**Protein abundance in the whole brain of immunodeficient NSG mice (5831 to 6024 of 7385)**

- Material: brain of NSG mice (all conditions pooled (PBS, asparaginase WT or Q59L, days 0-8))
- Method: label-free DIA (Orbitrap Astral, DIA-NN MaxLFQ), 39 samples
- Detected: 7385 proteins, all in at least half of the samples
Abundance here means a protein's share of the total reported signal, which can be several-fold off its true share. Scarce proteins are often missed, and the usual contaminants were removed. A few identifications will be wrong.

Probable ribonuclease ZC3H12C (Zc3h12c): 11 ppm, seen in 24 of 39; WD repeat, SAM and U-box domain-containing protein 1 (Wdsub1): 11 ppm, seen in 38 of 39; Protein phosphatase 1 regulatory subunit (Ppp1r3d): 11 ppm; Tudor domain-containing protein 3 (Tdrd3): 11 ppm; Lysine-specific demethylase PHF2 (Phf2): 11 ppm, seen in 38 of 39; Intercellular adhesion molecule 1 (Icam1): 11 ppm, seen in 38 of 39; High affinity immunoglobulin epsilon receptor subunit gamma (Fcer1g): 11 ppm, seen in 31 of 39; CDK-activating kinase assembly factor MAT1 (Mnat1): 11 ppm, seen in 34 of 39; ER membrane protein complex subunit 3 (Emc3): 11 ppm, seen in 37 of 39.
Fibroblast growth factor receptor substrate 2 (Frs2): 11 ppm; Exosome complex component RRP4 (Exosc2): 11 ppm, seen in 34 of 39; Putative glutathione-specific gamma-glutamylcyclotransferase 2 (Chac2): 11 ppm; Brain mitochondrial carrier protein 1 (Slc25a14): 11 ppm, seen in 37 of 39; Protein FAM98A (Fam98a): 11 ppm; Phosphatidylcholine-sterol acyltransferase (Lcat): 11 ppm, seen in 33 of 39; Beta-1,4 N-acetylgalactosaminyltransferase 1 (B4galnt1): 11 ppm, seen in 36 of 39; ATP-dependent RNA helicase DDX18 (Ddx18): 11 ppm; KICSTOR complex protein ITFG2 (Itfg2): 11 ppm, seen in 34 of 39.
PHD finger protein 6 (Phf6): 11 ppm, seen in 35 of 39; 5-azacytidine-induced protein 2 (Azi2): 11 ppm; Alpha-(1,6)-fucosyltransferase (Fut8): 11 ppm; Dual serine/threonine and tyrosine protein kinase (Dstyk): 11 ppm; G patch domain-containing protein 8 (Gpatch8): 11 ppm, seen in 32 of 39; Podocalyxin (Podxl): 11 ppm, seen in 38 of 39; Ubiquitin-conjugating enzyme E2 G1 (Ube2g1): 11 ppm, seen in 38 of 39; La-related protein 4 (Larp4): 11 ppm, seen in 37 of 39; Bromodomain-containing protein 7 (Brd7): 11 ppm, seen in 33 of 39.
RNA polymerase II-associated protein 1 (Rpap1): 11 ppm, seen in 38 of 39; Metal transporter CNNM2 (Cnnm2): 11 ppm; Uncharacterized protein KIAA1143 homolog (Q8K039): 11 ppm, seen in 30 of 39; Phosphatase and actin regulator 3 (Phactr3): 11 ppm, seen in 38 of 39; Homeobox-containing protein 1 (Hmbox1): 11 ppm; Large ribosomal subunit protein mL48 (Mrpl48): 11 ppm, seen in 36 of 39; SWI/SNF-related matrix-associated actin-dependent regulator of chromatin subfamily A containing DEAD/H box 1 (Smarcad1): 11 ppm, seen in 36 of 39; Ubiquitin carboxyl-terminal hydrolase 54 (Usp54): 11 ppm, seen in 38 of 39; Mitotic spindle assembly checkpoint protein MAD2A (Mad2l1): 11 ppm, seen in 35 of 39.
Ceramide synthase 6 (Cers6): 11 ppm, seen in 30 of 39; NK13 (Serpinb6b): 11 ppm, seen in 36 of 39; Bifunctional methylenetetrahydrofolate dehydrogenase/cyclohydrolase 2, mitochondrial (Mthfd2l): 11 ppm, seen in 35 of 39; Lysosomal Pro-X carboxypeptidase (Prcp): 11 ppm, seen in 34 of 39; Large neutral amino acids transporter small subunit 4 (Slc43a2): 11 ppm, seen in 35 of 39; Serine/threonine-protein kinase N2 (Pkn2): 11 ppm, seen in 36 of 39; Zinc fingers and homeoboxes protein 3 (Zhx3): 11 ppm, seen in 38 of 39; Epsilon-sarcoglycan (Sgce): 11 ppm, seen in 37 of 39; Uncharacterized aarF domain-containing protein kinase 5 (Adck5): 11 ppm, seen in 37 of 39.
ATP-binding cassette sub-family C member 9 (Abcc9): 11 ppm, seen in 38 of 39; 1-phosphatidylinositol 4,5-bisphosphate phosphodiesterase delta-4 (Plcd4): 11 ppm, seen in 38 of 39; Rho guanine nucleotide exchange factor 10-like protein (Arhgef10l): 11 ppm; Cytochrome c oxidase assembly protein COX20, mitochondrial (Cox20): 11 ppm, seen in 33 of 39; Enoyl-CoA hydratase domain-containing protein 2, mitochondrial (Echdc2): 11 ppm, seen in 38 of 39; Multiple inositol polyphosphate phosphatase 1 (Minpp1): 11 ppm, seen in 34 of 39; FYN-binding protein 1 (Fyb1): 11 ppm, seen in 30 of 39; ATPase MORC2A (Morc2a): 11 ppm, seen in 27 of 39; NUAK family SNF1-like kinase 1 (Nuak1): 11 ppm, seen in 35 of 39.
Interleukin-1 receptor accessory protein-like 1 (Il1rapl1): 11 ppm, seen in 36 of 39; Secreted frizzled-related protein 1 (Sfrp1): 11 ppm, seen in 30 of 39; RNA-binding protein 15 (Rbm15): 11 ppm; YTH domain-containing protein 1 (Ythdc1): 11 ppm, seen in 36 of 39; Xaa-Pro aminopeptidase 3 (Xpnpep3): 11 ppm; Methionine synthase reductase (Mtrr): 11 ppm; Ribonucleoprotein PTB-binding 1 (Raver1): 10 ppm; Ubiquitin-like modifier-activating enzyme 7 (Uba7): 10 ppm, seen in 31 of 39; Choline dehydrogenase, mitochondrial (Chdh): 10 ppm, seen in 33 of 39.
DENN domain-containing protein 4C (Dennd4c): 10 ppm, seen in 37 of 39; Methionyl-tRNA formyltransferase, mitochondrial (Mtfmt): 10 ppm; PH domain leucine-rich repeat-containing protein phosphatase 1 (Phlpp1): 10 ppm; A-kinase anchor protein 8-like (Akap8l): 10 ppm; Growth factor receptor-bound protein 10 (Grb10): 10 ppm; T-complex protein 11-like protein 2 (Tcp11l2): 10 ppm, seen in 37 of 39; Immunoglobulin superfamily member 3 (Igsf3): 10 ppm, seen in 36 of 39; Exocyst complex component 3-like protein 4 (Exoc3l4): 10 ppm, seen in 38 of 39; Transducin-like enhancer protein 4 (Tle4): 10 ppm.
Ceramide kinase (Cerk): 10 ppm, seen in 37 of 39; Intercellular adhesion molecule 2 (Icam2): 10 ppm, seen in 35 of 39; Nucleotide exchange factor SIL1 (Sil1): 10 ppm, seen in 38 of 39; Tubby-related protein 3 (Tulp3): 10 ppm; DNA ligase 1 (Lig1): 10 ppm, seen in 24 of 39; Protein phosphatase Slingshot homolog 2 (Ssh2): 10 ppm; Rab effector MyRIP (Myrip): 10 ppm; Melanoma-associated antigen D1 (Maged2): 10 ppm, seen in 38 of 39; Chromobox protein homolog 6 (Cbx6): 10 ppm, seen in 38 of 39.
Intraflagellar transport protein 140 homolog (Ift140): 10 ppm, seen in 36 of 39; N(6)-adenosine-methyltransferase catalytic subunit METTL3 (Mettl3): 10 ppm; tRNA-dihydrouridine(20) synthase [NAD(P)+]-like (Dus2): 10 ppm, seen in 27 of 39; Dual specificity calcium/calmodulin-dependent 3',5'-cyclic nucleotide phosphodiesterase 1C (Pde1c): 10 ppm, seen in 33 of 39; Pleckstrin homology-like domain family A member 3 (Phlda3): 10 ppm, seen in 37 of 39; GTP-binding protein Rit1 (Rit1): 10 ppm, seen in 33 of 39; CD151 antigen (Cd151): 10 ppm, seen in 27 of 39; Peroxisomal ATPase PEX6 (Pex6): 10 ppm; F-box/LRR-repeat protein 4 (Fbxl4): 10 ppm, seen in 36 of 39.
N-acetylgalactosamine-6-sulfatase (Galns): 10 ppm; Regulator of microtubule dynamics protein 2 (Rmdn2): 10 ppm, seen in 31 of 39; Torsin-2A (Tor2a): 10 ppm; Pre-mRNA-processing factor 40 homolog B (Prpf40b): 10 ppm; Telomeric repeat-binding factor 2-interacting protein 1 (Terf2ip): 10 ppm; CCR4-NOT transcription complex subunit 2 (Cnot2): 10 ppm, seen in 38 of 39; YTH domain-containing family protein 2 (Ythdf2): 10 ppm; RNA-binding protein 33 (Rbm33): 10 ppm, seen in 38 of 39; Uncharacterized protein C1orf50 homolog (Q5EBG8): 10 ppm, seen in 36 of 39.
T-cell activation inhibitor, mitochondrial (TCAIM): 10 ppm, seen in 38 of 39; Zinc finger protein 385B (Znf385b): 10 ppm, seen in 30 of 39; Endonuclease/exonuclease/phosphatase family domain-containing protein 1 (Eepd1): 10 ppm, seen in 30 of 39; Germ cell-specific gene 1-like protein (Gsg1l): 10 ppm, seen in 24 of 39; WD repeat-containing protein 70 (Wdr70): 10 ppm, seen in 37 of 39; Phosphorylase b kinase gamma catalytic chain, liver/testis isoform (Phkg2): 10 ppm, seen in 36 of 39; SH3 domain-binding protein 4 (Sh3bp4): 10 ppm, seen in 37 of 39; Carbohydrate deacetylase (Ydjc): 10 ppm, seen in 26 of 39; Fasciculation and elongation protein zeta-1 (Fez1): 10 ppm.
Terminal uridylyltransferase 7 (Tut7): 10 ppm, seen in 36 of 39; Small G protein signaling modulator 2 (Sgsm2): 10 ppm, seen in 36 of 39; Pyridine nucleotide-disulfide oxidoreductase domain-containing protein 2 (Pyroxd2): 10 ppm, seen in 25 of 39; PTB domain-containing engulfment adapter protein 1 (Gulp1): 10 ppm, seen in 38 of 39; alpha-1,2-Mannosidase (Man1c1): 10 ppm, seen in 35 of 39; Dipeptidyl peptidase 4 (Dpp4): 10 ppm, seen in 31 of 39; SRSF protein kinase 1 (Srpk1): 10 ppm, seen in 37 of 39; Reticulon-4 receptor-like 2 (Rtn4rl2): 10 ppm, seen in 32 of 39; F-box only protein 10 (Fbxo10): 10 ppm, seen in 36 of 39.
Coiled-coil domain-containing protein 12 (Ccdc12): 10 ppm, seen in 26 of 39; General transcription factor 3C polypeptide 5 (Gtf3c5): 10 ppm; Inactive C-alpha-formylglycine-generating enzyme 2 (Sumf2): 10 ppm, seen in 34 of 39; Probable ATP-dependent RNA helicase DDX27 (Ddx27): 10 ppm, seen in 36 of 39; EEF1A lysine methyltransferase 2 (Eef1akmt2): 10 ppm; Mitogen-activated protein kinase kinase kinase kinase 2 (Map4k2): 10 ppm; Lon protease homolog 2, peroxisomal (Lonp2): 10 ppm, seen in 31 of 39; Cytosolic iron-sulfur assembly component 3 (Ciao3): 10 ppm, seen in 33 of 39; Nuclear receptor coactivator 1 (Ncoa1): 10 ppm.
Pseudouridylate synthase 7 homolog (Pus7): 10 ppm, seen in 36 of 39; F-box-like/WD repeat-containing protein TBL1XR1 (Tbl1xr1): 10 ppm; Nuclear envelope pore membrane protein POM 121 (Pom121): 10 ppm, seen in 37 of 39; cGMP-dependent protein kinase 1 (Prkg1): 10 ppm, seen in 34 of 39; Transducin beta-like protein 3 (Tbl3): 10 ppm, seen in 32 of 39; Up-regulator of cell proliferation (Urgcp): 10 ppm, seen in 37 of 39; Ephrin-B2 (Efnb2): 10 ppm, seen in 38 of 39; Zinc finger CCHC domain-containing protein 17 (Zcchc17): 10 ppm, seen in 34 of 39; Calpain-7 (Capn7): 10 ppm.
Target of rapamycin complex 2 subunit MAPKAP1 (Mapkap1): 10 ppm, seen in 38 of 39; mRNA export factor (Rae1): 10 ppm; Glypican-5 (Gpc5): 10 ppm, seen in 36 of 39; Protein ILRUN (Ilrun): 10 ppm, seen in 32 of 39; Transmembrane protein 70, mitochondrial (Tmem70): 10 ppm, seen in 26 of 39; Tyrosine-protein kinase JAK1 (Jak1): 10 ppm, seen in 38 of 39; Striatin-interacting proteins 2 (Strip2): 10 ppm, seen in 37 of 39; Probable RNA polymerase II nuclear localization protein SLC7A6OS (Slc7a6os): 10 ppm; Cell surface hyaluronidase (Cemip2): 10 ppm, seen in 36 of 39.
Carbonic anhydrase-related protein 10 (Ca10): 10 ppm; Inward rectifier potassium channel 16 (Kcnj16): 10 ppm, seen in 35 of 39; ARF GTPase-activating protein GIT2 (Git2): 10 ppm, seen in 36 of 39; Low affinity immunoglobulin gamma Fc region receptor II (Fcgr2): 10 ppm, seen in 36 of 39; ABI gene family member 3 (Abi3): 10 ppm, seen in 33 of 39; Nucleotide triphosphate diphosphatase NUDT15 (Nudt15): 10 ppm, seen in 31 of 39; Inward rectifier potassium channel 4 (Kcnj4): 10 ppm, seen in 28 of 39; Y-box-binding protein 1 (Ybx1): 10 ppm, seen in 27 of 39; Ras-related protein Rab-32 (Rab32): 10 ppm, seen in 34 of 39.
Pseudouridylate synthase RPUSD2 (Rpusd2): 10 ppm, seen in 35 of 39; Solute carrier family 25 member 44 (Slc25a44): 10 ppm, seen in 38 of 39; Phostensin (Ppp1r18): 10 ppm, seen in 36 of 39; BTB/POZ domain-containing protein 9 (Btbd9): 10 ppm; Mediator of RNA polymerase II transcription subunit 24 (Med24): 10 ppm, seen in 35 of 39; NEDD8-conjugating enzyme UBE2F (Ube2f): 10 ppm; Leucine-rich repeats and immunoglobulin-like domains protein 1 (Lrig1): 9.9 ppm, seen in 36 of 39; Prepronociceptin (Pnoc): 9.9 ppm, seen in 32 of 39; Solute carrier family 41 member 3 (Slc41a3): 9.9 ppm, seen in 31 of 39.
Echinoderm microtubule-associated protein-like 3 (Eml3): 9.9 ppm, seen in 36 of 39; Integrator complex assembly factor WDR73 (Wdr73): 9.9 ppm, seen in 29 of 39; Rhophilin-2 (Rhpn2): 9.9 ppm, seen in 33 of 39; Ankyrin repeat domain-containing protein 40 (Ankrd40): 9.9 ppm, seen in 32 of 39; Probable tRNA(His) guanylyltransferase (Thg1l): 9.9 ppm, seen in 37 of 39; Coiled-coil domain-containing protein 186 (Ccdc186): 9.9 ppm, seen in 33 of 39; RWD domain-containing protein 2A (Rwdd2a): 9.9 ppm, seen in 38 of 39; Polynucleotide 5'-hydroxyl-kinase NOL9 (Nol9): 9.9 ppm, seen in 32 of 39; Cyclin-dependent kinase 13 (Cdk13): 9.9 ppm.
RRP12-like protein (Rrp12): 9.9 ppm, seen in 33 of 39; RNA-binding protein NOB1 (Nob1): 9.9 ppm, seen in 34 of 39; Peptide chain release factor 1-like, mitochondrial (Mtrf1l): 9.9 ppm; High mobility group protein 20A (Hmg20a): 9.9 ppm, seen in 23 of 39; Bcl-2-related ovarian killer protein (Bok): 9.9 ppm, seen in 31 of 39; Transcription initiation factor TFIID subunit 9B (Taf9b): 9.8 ppm, seen in 36 of 39; Leucine-rich repeat and immunoglobulin-like domain-containing nogo receptor-interacting protein 3 (Lingo3): 9.8 ppm, seen in 35 of 39; Caveolin-2 (Cav2): 9.8 ppm, seen in 33 of 39; DNA polymerase delta catalytic subunit (Pold1): 9.8 ppm, seen in 37 of 39.
Centriolar coiled-coil protein of 110 kDa (Ccp110): 9.8 ppm, seen in 37 of 39; Leucine-rich repeat-containing protein 75A (Lrrc75a): 9.8 ppm, seen in 37 of 39; DCN1-like protein 3 (Dcun1d3): 9.8 ppm, seen in 31 of 39; POU domain, class 3, transcription factor 2 (Pou3f2): 9.8 ppm, seen in 32 of 39; Kelch repeat and BTB domain-containing protein 4 (Kbtbd4): 9.8 ppm, seen in 38 of 39; General transcription factor IIF subunit 2 (Gtf2f2): 9.8 ppm; G/T mismatch-specific thymine DNA glycosylase (Tdg): 9.8 ppm, seen in 31 of 39; ABC-type organic anion transporter ABCA8B (Abca8b): 9.8 ppm, seen in 35 of 39; Testis-specific Y-encoded-like protein 1 (Tspyl1): 9.8 ppm, seen in 37 of 39.
Pleckstrin homology domain-containing family G member 3 (Plekhg3): 9.8 ppm, seen in 35 of 39; Glycoprotein endo-alpha-1,2-mannosidase-like protein (Maneal): 9.8 ppm, seen in 37 of 39; Mini-chromosome maintenance complex-binding protein (Mcmbp): 9.8 ppm, seen in 38 of 39; Lysosomal-trafficking regulator (Lyst): 9.8 ppm; Threonylcarbamoyl-AMP synthase (Yrdc): 9.8 ppm, seen in 35 of 39.